# Casein kinase II subunit alpha (CKA1) in Saccharomyces cerevisiae

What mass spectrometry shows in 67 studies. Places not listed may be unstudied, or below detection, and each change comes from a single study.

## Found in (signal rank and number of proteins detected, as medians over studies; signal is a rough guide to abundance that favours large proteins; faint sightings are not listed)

- cultured cells  no. 1300 of 3400 (60 studies, middle half 980 to 1600)

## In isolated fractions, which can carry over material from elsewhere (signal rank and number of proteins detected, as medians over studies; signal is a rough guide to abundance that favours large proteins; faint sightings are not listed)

- cultured cells, nucleus  no. 430 of 3400 (1 study)
- cultured cells, crude membranes  no. 450 of 3500 (1 study)
- cultured cells, carbonate-washed membranes  no. 610 of 2900 (1 study)
- cultured cells, chromatin  no. 1000 of 4300 (2 studies, 900 to 1200)

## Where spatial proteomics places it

- nucleus  yeast cells

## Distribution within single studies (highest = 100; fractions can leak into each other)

- fractions of cultured cells: crude membranes 100, whole 96, carbonate-washed membranes 80, ER membranes, Rtn1 immunoisolation 46

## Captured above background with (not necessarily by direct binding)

- cytosol fraction of Saccharomyces cerevisiae enriched for sterol-binding proteins, captured with photoreactive clickable cholesterol | UV-crosslinked photoreactive cholesterol pull-down vs non-crosslinked control | 2.4x (n=4)
- pull-downs with DNA baits from soluble protein extracts of wild-type Saccharomyces cerevisiae cells | telomeric DNA bait vs control DNA bait pull-down | 2.2x (n=4)
- anti-GFP pull-downs from Saccharomyces cerevisiae cells | GFP-Psf2 pull-down vs untagged control, S phase | 4.4x (n=3)
- anti-GFP pull-downs from Saccharomyces cerevisiae cells | GFP-Psf2 pull-down vs untagged control, hydroxyurea-arrested S phase | 2.3x (n=3)
- GFP-Trap pull-downs from baker's yeast cells | Utp18-GFP pull-down vs GFP alone, both with empty vector | quantified only in Utp18 ev (n=4)
- GFP-Trap pull-downs from baker's yeast cells | Utp18-GFP pull-down vs GFP alone, both with b2-DHFR clogger induced | quantified only in Utp18 clogger (n=4)

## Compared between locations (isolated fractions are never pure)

- high-speed sedimentation fractions of cross-linked lysate of Saccharomyces cerevisiae cells expressing Myc-tagged Tpk3 | pellet vs supernatant fraction, unstressed | 3.1x higher (n=3)
- Saccharomyces cerevisiae cells expressing Elo3 bait grown in SCD complete medium | Elo3-isolated ER membranes vs whole cell lysate | 4.7x lower (n=3)
- Saccharomyces cerevisiae cells expressing Rtn1 bait grown in SCD complete medium | Rtn1-isolated ER membranes vs whole cell lysate | 4.8x lower (n=3)